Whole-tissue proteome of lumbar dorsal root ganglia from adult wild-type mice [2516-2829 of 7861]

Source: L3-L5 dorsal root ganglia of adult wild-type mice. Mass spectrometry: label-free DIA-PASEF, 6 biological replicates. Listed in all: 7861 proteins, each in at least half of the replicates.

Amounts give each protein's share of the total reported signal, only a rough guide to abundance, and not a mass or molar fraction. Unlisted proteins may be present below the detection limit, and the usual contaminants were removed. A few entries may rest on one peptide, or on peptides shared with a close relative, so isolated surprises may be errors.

Rank,Gene,Description,Amount (ppm),Found in
2516,Fnta,Protein farnesyltransferase/geranylgeranyltransferase type-1 subunit alpha,60,6/6
2517,Uprt,Uracil phosphoribosyltransferase homolog,59,6/6
2518,Afm,Afamin,59,6/6
2519,Tmem19,Transmembrane protein 19,59,6/6
2520,Sf3a3,Splicing factor 3A subunit 3,59,6/6
2521,Mob1a/Mob1b,MOB kinase activator 1A,59,6/6
2522,Dpm1,Dolichol-phosphate mannosyltransferase subunit 1,59,6/6
2523,Fads2,Acyl-CoA 6-desaturase,59,6/6
2524,Stmn3,Stathmin-3,59,6/6
2525,Svip,Small VCP/p97-interacting protein,59,6/6
2526,Trmt112,Multifunctional methyltransferase subunit TRM112-like protein,59,6/6
2527,Vasp,Vasodilator-stimulated phosphoprotein,59,6/6
2528,Nhp2,H/ACA ribonucleoprotein complex subunit 2,59,6/6
2529,Acsl3,Fatty acid CoA ligase Acsl3,59,6/6
2530,Ubqln2,Ubiquilin-2,59,6/6
2531,Vmp1,Vacuole membrane protein 1,59,6/6
2532,Cyp20a1,Cytochrome P450 20A1,59,6/6
2533,F2,Prothrombin,59,6/6
2534,Hs2st1,Heparan sulfate 2-O-sulfotransferase 1,59,6/6
2535,Ube2z,Ubiquitin-conjugating enzyme E2 Z,59,6/6
2536,Golga3,Golgin subfamily A member 3,59,6/6
2537,Cog5,Conserved oligomeric Golgi complex subunit 5,59,6/6
2538,Coq8a,"Atypical kinase COQ8A, mitochondrial",59,6/6
2539,Rtkn,Rhotekin,59,6/6
2540,Surf1,Surfeit locus protein 1,59,6/6
2541,Kdsr,3-ketodihydrosphingosine reductase,58,6/6
2542,Dctn6,Dynactin subunit 6,58,6/6
2543,Nqo1,NAD(P)H dehydrogenase [quinone] 1,58,6/6
2544,Mfap5,Microfibrillar-associated protein 5,58,5/6
2545,Naa10,N-alpha-acetyltransferase 10,58,6/6
2546,Isca1,"Iron-sulfur cluster assembly 1 homolog, mitochondrial",58,6/6
2547,Myh7b,Myosin-7B,58,4/6
2548,Ppm1f,Protein phosphatase 1F,58,6/6
2549,Cdc42ep4,Cdc42 effector protein 4,58,6/6
2550,Usp47,Ubiquitin carboxyl-terminal hydrolase 47,58,6/6
2551,Cdv3,Protein CDV3,58,6/6
2552,Stom,Stomatin,58,6/6
2553,Mrpl9,Large ribosomal subunit protein bL9m,58,6/6
2554,Kif14,Kinesin-like protein KIF14,58,5/6
2555,Micu3,"Calcium uptake protein 3, mitochondrial",58,6/6
2556,Vps25,Vacuolar protein-sorting-associated protein 25,58,6/6
2557,Eif2b4,Translation initiation factor eIF2B subunit delta,58,6/6
2558,Ppp4c,Serine/threonine-protein phosphatase 4 catalytic subunit,58,6/6
2559,Celsr2,Cadherin EGF LAG seven-pass G-type receptor 2,58,6/6
2560,Atp8a1,Phospholipid-transporting ATPase IA,58,6/6
2561,Cept1,Choline/ethanolaminephosphotransferase 1,58,4/6
2562,Ttc23l,Tetratricopeptide repeat protein 23-like,58,6/6
2563,Mrrf,"Ribosome-recycling factor, mitochondrial",58,6/6
2564,Enah,Protein enabled homolog,58,6/6
2565,Ubl5,Ubiquitin-like protein 5,58,6/6
2566,Map7,Ensconsin,58,6/6
2567,Vars2,"Valine--tRNA ligase, mitochondrial",58,6/6
2568,Yipf4,Protein YIPF4,58,6/6
2569,Pitpnc1,Cytoplasmic phosphatidylinositol transfer protein 1,58,6/6
2570,Sart3,"Spliceosome associated factor 3, U4/U6 recycling protein",58,6/6
2571,Pir,Pirin,58,6/6
2572,Prrc1,Protein PRRC1,58,6/6
2573,Ablim1,Actin-binding LIM protein 1,57,6/6
2574,Uba5,Ubiquitin-like modifier-activating enzyme 5,57,6/6
2575,Ubxn4,UBX domain-containing protein 4,57,6/6
2576,Smarca5,SWI/SNF-related matrix-associated actin-dependent regulator of chromatin subfamily A member 5,57,6/6
2577,Cttnbp2nl,CTTNBP2 N-terminal-like protein,57,6/6
2578,Cask,Peripheral plasma membrane protein CASK,57,6/6
2579,Lamtor1,Ragulator complex protein LAMTOR1,57,6/6
2580,Tsfm,"Elongation factor Ts, mitochondrial",57,6/6
2581,Cldn1,Claudin-1,57,6/6
2582,Erlec1,Endoplasmic reticulum lectin 1,57,6/6
2583,Mrpl22,Large ribosomal subunit protein uL22m,57,6/6
2584,Zyx,Zyxin,57,6/6
2585,Dnajc7,DnaJ homolog subfamily C member 7,57,6/6
2586,Dcaf7,DDB1- and CUL4-associated factor 7,57,6/6
2587,Pcyt2,Ethanolamine-phosphate cytidylyltransferase,57,6/6
2588,Dlg1,Disks large homolog 1,57,6/6
2589,Exoc4,Exocyst complex component 4,57,6/6
2590,Ube2d1,Ubiquitin-conjugating enzyme E2 D1,57,5/6
2591,Ddi2,Protein DDI1 homolog 2,57,6/6
2592,Gbp2,Guanylate-binding protein 2,57,6/6
2593,Dnajb4,DnaJ homolog subfamily B member 4,57,6/6
2594,Sec14l2,SEC14-like protein 2,57,6/6
2595,Cdk7,Cyclin-dependent kinase 7,57,6/6
2596,Tnpo2,Transportin-2,57,6/6
2597,Micu1,"Calcium uptake protein 1, mitochondrial",57,6/6
2598,Mid1ip1,Mid1-interacting protein 1,57,6/6
2599,Hps1,BLOC-3 complex member HPS1,57,6/6
2600,Sdr39u1,Epimerase family protein SDR39U1,57,6/6
2601,Snrpg,Small nuclear ribonucleoprotein G,57,6/6
2602,Ptdss1,Phosphatidylserine synthase 1,57,6/6
2603,Nebl,,56,6/6
2604,Frmd8,FERM domain-containing protein 8,56,6/6
2605,Nufip2,FMR1-interacting protein NUFIP2,56,6/6
2606,Scrn3,Secernin-3,56,6/6
2607,Guk1,Guanylate kinase,56,6/6
2608,Ube2k,Ubiquitin-conjugating enzyme E2 K,56,6/6
2609,Serinc5,Serine incorporator 5,56,5/6
2610,Pde1c,"Dual specificity calcium/calmodulin-dependent 3',5'-cyclic nucleotide phosphodiesterase 1C",56,6/6
2611,Dek,Protein DEK,56,6/6
2612,Kif3a,Kinesin-like protein KIF3A,56,6/6
2613,Ogt,UDP-N-acetylglucosamine--peptide N-acetylglucosaminyltransferase 110 kDa subunit,56,6/6
2614,Pgm5,Phosphoglucomutase-like protein 5,56,6/6
2615,Bckdha,"2-oxoisovalerate dehydrogenase subunit alpha, mitochondrial",56,6/6
2616,Ppil1,Peptidyl-prolyl cis-trans isomerase-like 1,56,6/6
2617,Slmap,Sarcolemmal membrane-associated protein,56,6/6
2618,Nudt5,ADP-sugar pyrophosphatase,56,6/6
2619,B3gat3,Galactosylgalactosylxylosylprotein 3-beta-glucuronosyltransferase 3,56,6/6
2620,Nrdc,Nardilysin,56,6/6
2621,Kank4,KN motif and ankyrin repeat domain-containing protein 4,56,6/6
2622,Hepacam,Hepatic and glial cell adhesion molecule,56,6/6
2623,Lrrc47,Leucine-rich repeat-containing protein 47,56,6/6
2624,Esyt2,Extended synaptotagmin-2,56,6/6
2625,Gas7,Growth arrest-specific protein 7,56,6/6
2626,Spcs3,Signal peptidase complex subunit 3,56,6/6
2627,Ddx46,Probable ATP-dependent RNA helicase DDX46,56,6/6
2628,Cad,Multifunctional protein CAD,56,6/6
2629,Gmppb,Mannose-1-phosphate guanylyltransferase catalytic subunit beta,56,6/6
2630,Gan,Gigaxonin,56,6/6
2631,Arsb,Arylsulfatase B,56,6/6
2632,Mrps27,Small ribosomal subunit protein mS27,56,6/6
2633,Celf1,CUGBP Elav-like family member 1,56,6/6
2634,Rab33b,Ras-related protein Rab-33B,56,6/6
2635,Manf,Mesencephalic astrocyte-derived neurotrophic factor,56,6/6
2636,Nipa1,Magnesium transporter NIPA1,56,6/6
2637,Clpp,"ATP-dependent Clp protease proteolytic subunit, mitochondrial",56,6/6
2638,Ube2r2,Ubiquitin-conjugating enzyme E2 R2,56,6/6
2639,Scg2,Secretogranin-2,56,6/6
2640,Psmf1,Proteasome inhibitor PI31 subunit,56,6/6
2641,Wipi2,WD repeat domain phosphoinositide-interacting protein 2,56,6/6
2642,Gsk3a/Gsk3b,Glycogen synthase kinase-3 alpha,56,6/6
2643,Gart,Trifunctional purine biosynthetic protein adenosine-3,55,6/6
2644,Dhrs7b,Dehydrogenase/reductase SDR family member 7B,55,6/6
2645,Pex19,Peroxisomal biogenesis factor 19,55,6/6
2646,Mboat2,Membrane-bound glycerophospholipid O-acyltransferase 2,55,6/6
2647,Ccdc190,Coiled-coil domain-containing protein 190,55,5/6
2648,Ube2v2,Ubiquitin-conjugating enzyme E2 variant 2,55,6/6
2649,Myo1b,Unconventional myosin-Ib,55,6/6
2650,Magi1,"Membrane-associated guanylate kinase, WW and PDZ domain-containing protein 1",55,6/6
2651,Abhd6,Monoacylglycerol lipase ABHD6,55,6/6
2652,Txndc9,Thioredoxin domain-containing protein 9,55,6/6
2653,Sdf2l1,Stromal cell-derived factor 2-like protein 1,55,6/6
2654,Gda,Guanine deaminase,55,6/6
2655,Cryz,Quinone oxidoreductase,55,6/6
2656,Shoc2,Leucine-rich repeat protein SHOC-2,55,6/6
2657,Atad3,,55,6/6
2658,Hcfc1,Host cell factor 1,55,6/6
2659,Pmpcb,Mitochondrial-processing peptidase subunit beta,55,6/6
2660,Mrps7,Small ribosomal subunit protein uS7m,55,6/6
2661,Bax,Apoptosis regulator BAX,55,6/6
2662,Faim,Fas apoptotic inhibitory molecule 1,55,6/6
2663,Get4,Golgi to ER traffic protein 4 homolog,55,6/6
2664,Rtn4ip1,"NAD(P)H oxidoreductase RTN4IP1, mitochondrial",55,6/6
2665,Epn1,Epsin-1,55,6/6
2666,Tmod3,Tropomodulin-3,55,6/6
2667,Eif2b5,Translation initiation factor eIF2B subunit epsilon,55,6/6
2668,Sap18,Histone deacetylase complex subunit SAP18,55,6/6
2669,Ethe1,"Persulfide dioxygenase ETHE1, mitochondrial",55,6/6
2670,Rab11fip5,Rab11 family-interacting protein 5,55,6/6
2671,Synj2bp,Synaptojanin-2-binding protein,55,6/6
2672,Snx7,Sorting nexin-7,55,6/6
2673,Uba3,NEDD8-activating enzyme E1 catalytic subunit,55,6/6
2674,Amy1,Alpha-amylase 1,55,6/6
2675,Kcnab1,Voltage-gated potassium channel subunit beta-1,55,6/6
2676,Rbfox3,RNA binding protein fox-1 homolog 3,55,6/6
2677,Gab1,GRB2-associated-binding protein 1,55,6/6
2678,Ndufaf1,"Complex I intermediate-associated protein 30, mitochondrial",55,6/6
2679,Uap1l1,UDP-N-acetylhexosamine pyrophosphorylase-like protein 1,55,6/6
2680,Rae1,mRNA export factor,55,6/6
2681,Wdr61,,54,6/6
2682,Gstm7,Glutathione S-transferase Mu 7,54,6/6
2683,Flnc,Filamin-C,54,6/6
2684,Aktip,AKT-interacting protein,54,6/6
2685,Sar1b,Small COPII coat GTPase SAR1B,54,6/6
2686,Vps26c,Vacuolar protein sorting-associated protein 26C,54,6/6
2687,Ist1,IST1 homolog,54,6/6
2688,Crat,Carnitine O-acetyltransferase,54,6/6
2689,Sec63,Translocation protein SEC63 homolog,54,6/6
2690,Fut8,"Alpha-(1,6)-fucosyltransferase",54,6/6
2691,Dock7,Dedicator of cytokinesis protein 7,54,6/6
2692,Gatd1,Glutamine amidotransferase-like class 1 domain-containing protein 1,54,6/6
2693,Myo9b,Unconventional myosin-IXb,54,6/6
2694,Abhd14b,Putative protein-lysine deacylase ABHD14B,54,6/6
2695,Comtd1,Catechol O-methyltransferase domain-containing protein 1,54,6/6
2696,Dnttip2,Deoxynucleotidyltransferase terminal-interacting protein 2,54,6/6
2697,Gmpr,GMP reductase 1,54,6/6
2698,Supt5h,Transcription elongation factor SPT5,54,6/6
2699,Mtmr6,"Phosphatidylinositol-3,5-bisphosphate 3-phosphatase MTMR6",54,6/6
2700,Vezt,Vezatin,54,6/6
2701,Pdlim5,PDZ and LIM domain protein 5,54,6/6
2702,Smarca2,SWI/SNF-related matrix-associated actin-dependent regulator of chromatin subfamily A member 2,54,6/6
2703,Thumpd1,THUMP domain-containing protein 1,54,6/6
2704,Mmgt1,ER membrane protein complex subunit 5,54,6/6
2705,Adss1,Adenylosuccinate synthetase isozyme 1,54,6/6
2706,Thrap3,Thyroid hormone receptor-associated protein 3,54,6/6
2707,Ppef1,Serine/threonine-protein phosphatase with EF-hands 1,54,6/6
2708,Psmb9,,54,6/6
2709,Evc2,Limbin,54,6/6
2710,Smap2,Stromal membrane-associated protein 2,54,6/6
2711,Tmem63c,Osmosensitive cation channel TMEM63C,54,6/6
2712,Ipo4,Importin-4,54,6/6
2713,Arsa,Arylsulfatase A,54,6/6
2714,Hdac2,Histone deacetylase 2,54,6/6
2715,P4ha1,Prolyl 4-hydroxylase subunit alpha-1,54,6/6
2716,Dnajc11,DnaJ homolog subfamily C member 11,54,6/6
2717,Ppp2r5c,Serine/threonine-protein phosphatase 2A 56 kDa regulatory subunit gamma isoform,54,6/6
2718,Mrpl12,Large ribosomal subunit protein bL12m,54,6/6
2719,Dgke,Diacylglycerol kinase epsilon,54,6/6
2720,Map1lc3a,Microtubule-associated protein 1 light chain 3 alpha,54,6/6
2721,Washc4,WASH complex subunit 4,54,6/6
2722,Paip1,Polyadenylate-binding protein-interacting protein 1,54,6/6
2723,Ergic3,Endoplasmic reticulum-Golgi intermediate compartment protein 3,54,6/6
2724,Sod3,Extracellular superoxide dismutase [Cu-Zn],54,6/6
2725,Stard3nl,STARD3 N-terminal-like protein,54,6/6
2726,Dnajc10,DnaJ homolog subfamily C member 10,54,6/6
2727,Nr2c2,Nuclear receptor subfamily 2 group C member 2,53,6/6
2728,Trim25,E3 ubiquitin/ISG15 ligase TRIM25,53,6/6
2729,Nolc1,Nucleolar and coiled-body phosphoprotein 1,53,6/6
2730,Mrs2,"Magnesium transporter MRS2 homolog, mitochondrial",53,6/6
2731,Cpsf3,Cleavage and polyadenylation specificity factor subunit 3,53,6/6
2732,Edil3,EGF-like repeat and discoidin I-like domain-containing protein 3,53,6/6
2733,Pcyt1a,Choline-phosphate cytidylyltransferase A,53,6/6
2734,Odr4,Protein odr-4 homolog,53,6/6
2735,Pex5l,PEX5-related protein,53,6/6
2736,Stk3,Serine/threonine-protein kinase 3,53,6/6
2737,Usp10,Ubiquitin carboxyl-terminal hydrolase 10,53,6/6
2738,Selenot,Thioredoxin reductase-like selenoprotein T,53,6/6
2739,Mal2,Protein MAL2,53,6/6
2740,Gpaa1,GPI-anchor transamidase component GPAA1,53,6/6
2741,Armc6,Armadillo repeat-containing protein 6,53,6/6
2742,Itga1,Integrin alpha-1,53,6/6
2743,Itfg1,T-cell immunomodulatory protein,53,6/6
2744,Lactb2,Endoribonuclease LACTB2,53,6/6
2745,Rap1gap2,Rap1 GTPase-activating protein 2,53,6/6
2746,Slc44a3,Choline transporter-like protein 3,53,4/6
2747,Nagk,N-acetyl-D-glucosamine kinase,53,6/6
2748,Crym,Ketimine reductase mu-crystallin,53,6/6
2749,Ptdss2,Phosphatidylserine synthase 2,53,6/6
2750,Marchf5,E3 ubiquitin-protein ligase MARCHF5,53,6/6
2751,Uckl1,Uridine-cytidine kinase-like 1,53,6/6
2752,Gnaz,Guanine nucleotide-binding protein G(z) subunit alpha,53,6/6
2753,Drg1,Developmentally-regulated GTP-binding protein 1,53,6/6
2754,Rab3gap1,Rab3 GTPase-activating protein catalytic subunit,53,6/6
2755,Nek9,Serine/threonine-protein kinase Nek9,53,6/6
2756,Gfus,GDP-L-fucose synthase,53,6/6
2757,Pym1,Partner of Y14 and mago,53,6/6
2758,Htatsf1,17S U2 SnRNP complex component HTATSF1,53,6/6
2759,Mtmr7,Phosphatidylinositol-3-phosphate phosphatase MTMR7,53,6/6
2760,Ddx42,ATP-dependent RNA helicase DDX42,53,6/6
2761,Tbca,Tubulin-specific chaperone A,53,6/6
2762,Clns1a,Methylosome subunit pICln,53,6/6
2763,Prpf31,U4/U6 small nuclear ribonucleoprotein Prp31,53,6/6
2764,Rmdn3,Regulator of microtubule dynamics protein 3,53,6/6
2765,Snw1,SNW domain-containing protein 1,53,6/6
2766,Efr3a,Protein EFR3 homolog A,53,6/6
2767,Gstt3,Glutathione S-transferase theta-3,53,6/6
2768,Washc5,WASH complex subunit 5,53,6/6
2769,Cox7b,"Cytochrome c oxidase subunit 7B, mitochondrial",52,4/6
2770,Banf1,Barrier-to-autointegration factor,52,6/6
2771,Sarm1,NAD(+) hydrolase SARM1,52,6/6
2772,Extl3,Exostosin-like 3,52,6/6
2773,Pirt,Phosphoinositide-interacting protein,52,6/6
2774,Gopc,Golgi-associated PDZ and coiled-coil motif-containing protein,52,6/6
2775,S100a11,Protein S100-A11,52,6/6
2776,Mettl26,Methyltransferase-like 26,52,6/6
2777,Rnf170,E3 ubiquitin-protein ligase RNF170,52,6/6
2778,Pigt,GPI-anchor transamidase component PIGT,52,6/6
2779,Nub1,NEDD8 ultimate buster 1,52,6/6
2780,Mtnd1,NADH-ubiquinone oxidoreductase chain 1,52,6/6
2781,Nf1,Neurofibromin,52,6/6
2782,Bnip1,Vesicle transport protein SEC20,52,6/6
2783,Sf3b5,Splicing factor 3B subunit 5,52,5/6
2784,Fbxo7,F-box only protein 7,52,6/6
2785,Man2c1,Alpha-mannosidase 2C1,52,6/6
2786,Osbpl9,Oxysterol-binding protein-related protein 9,52,6/6
2787,Agfg2,Arf-GAP domain and FG repeat-containing protein 2,52,6/6
2788,Entpd5,Ectonucleoside triphosphate diphosphohydrolase 5,52,6/6
2789,Elp1,Elongator complex protein 1,52,6/6
2790,Acbd5,Acyl-CoA-binding domain-containing protein 5,52,6/6
2791,Arfgef3,Brefeldin A-inhibited guanine nucleotide-exchange protein 3,52,6/6
2792,Cnst,Consortin,52,6/6
2793,Cirbp,Cold-inducible RNA-binding protein,52,6/6
2794,Ncam2,Neural cell adhesion molecule 2,52,6/6
2795,Abca9,ATP-binding cassette sub-family A member 9,52,6/6
2796,Mrps26,Small ribosomal subunit protein mS26,52,6/6
2797,Bzw2,,52,6/6
2798,Rab3c,Ras-related protein Rab-3C,52,6/6
2799,Hbs1l,HBS1-like protein,52,6/6
2800,Prrc2c,Protein PRRC2C,52,6/6
2801,Uaca,Uveal autoantigen with coiled-coil domains and ankyrin repeats,51,6/6
2802,Cfap410,Cilia- and flagella-associated protein 410,51,6/6
2803,Osbp,Oxysterol-binding protein 1,51,6/6
2804,Msrb2,"Methionine-R-sulfoxide reductase B2, mitochondrial",51,6/6
2805,Ptgr1,Prostaglandin reductase 1,51,6/6
2806,Pnpo,Pyridoxine-5'-phosphate oxidase,51,6/6
2807,Itpr1/Itpr2/Itpr3,"Inositol 1,4,5-trisphosphate-gated calcium channel ITPR1",51,6/6
2808,Scamp1,Secretory carrier-associated membrane protein 1,51,6/6
2809,Acin1,Apoptotic chromatin condensation inducer in the nucleus,51,6/6
2810,Hmga1,High mobility group protein HMG-I/HMG-Y,51,6/6
2811,Dguok,"Deoxyguanosine kinase, mitochondrial",51,6/6
2812,Rbm12,RNA-binding protein 12,51,6/6
2813,Isyna1,Inositol-3-phosphate synthase 1,51,6/6
2814,Ugt8,2-hydroxyacylsphingosine 1-beta-galactosyltransferase,51,6/6
2815,Stbd1,Starch-binding domain-containing protein 1,51,6/6
2816,Ptpn23,Tyrosine-protein phosphatase non-receptor type 23,51,6/6
2817,Mrpl37,Large ribosomal subunit protein mL37,51,6/6
2818,Gstm2,Glutathione S-transferase Mu 2,51,6/6
2819,Fmnl1,Formin-like protein 1,51,6/6
2820,Pycr3,Pyrroline-5-carboxylate reductase 3,51,6/6
2821,Arpin,Arpin,51,6/6
2822,Cdr2l,Cerebellar degeneration-related protein 2-like,51,6/6
2823,Anapc2,Anaphase-promoting complex subunit 2,51,6/6
2824,Vps52,Vacuolar protein sorting-associated protein 52 homolog,51,6/6
2825,Ubac2,Ubiquitin-associated domain-containing protein 2,51,6/6
2826,Arhgef6/Arhgef7,Rho guanine nucleotide exchange factor 6,51,6/6
2827,Naaa,N-acylethanolamine-hydrolyzing acid amidase,51,6/6
2828,Ctif,CBP80/20-dependent translation initiation factor,51,6/6
2829,Vtn,Vitronectin,51,6/6